Title: BT_1334 – PhoH-like protein, Bacteroides thetaiotaomicron

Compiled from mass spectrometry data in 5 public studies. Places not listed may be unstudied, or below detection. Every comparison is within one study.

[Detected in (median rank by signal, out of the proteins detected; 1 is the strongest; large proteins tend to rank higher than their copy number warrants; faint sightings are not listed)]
cultured cells [#220 of 1900 (4 studies, 88 to 510)]
cultured cells (Bacteroides thetaiotaomicron with Agathobacter rectalis) [#250 of 2000 (1 study)]

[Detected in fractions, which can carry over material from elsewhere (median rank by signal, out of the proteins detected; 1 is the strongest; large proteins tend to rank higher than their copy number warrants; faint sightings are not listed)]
cultured cells, membranes [#910 of 3200 (1 study)]

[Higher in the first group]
Bacteroides thetaiotaomicron VPI-5482 cultures in minimal medium; egg-white protein vs glucose as sole carbon source: 2.4-fold (n=3)
Bacteroides thetaiotaomicron VPI-5482 cultures in minimal medium; mucin vs glucose as sole carbon source: 2.8-fold (n=3)
Bacteroides thetaiotaomicron VPI-5482 cultures in minimal medium; soy protein vs glucose as sole carbon source: 2.3-fold (n=3)
Bacteroides thetaiotaomicron VPI-5482 cultures in minimal medium; yeast protein vs glucose as sole carbon source: 2-fold (n=3)

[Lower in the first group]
whole cells of Bacteroides thetaiotaomicron VPI-5482; BT1221 (G6PDH) deletion vs wild type: 1.7-fold (n=6)